# I79_001115 Amyloid-like protein 2, Cricetulus griseus [G3GTX5]

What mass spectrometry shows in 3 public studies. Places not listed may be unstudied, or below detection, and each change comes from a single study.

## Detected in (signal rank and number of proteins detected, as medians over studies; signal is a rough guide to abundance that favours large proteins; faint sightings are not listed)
  CHO-K1GS cells | rank 1600 of 4700 (1 study)
  CHO-K1 cells | rank 3000 of 5000 (2 studies, 2800 to 3100)

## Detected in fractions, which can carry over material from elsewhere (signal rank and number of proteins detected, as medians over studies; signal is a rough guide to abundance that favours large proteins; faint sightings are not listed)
  CHO cells, subcellular fractions pooled | rank 1000 of 4600 (1 study)

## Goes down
  non-antibody-producing CHO-K1GS cells grown in shake-flask culture; stationary phase (168 h) vs exponential growth phase (96 h): 2.4-fold (n=4)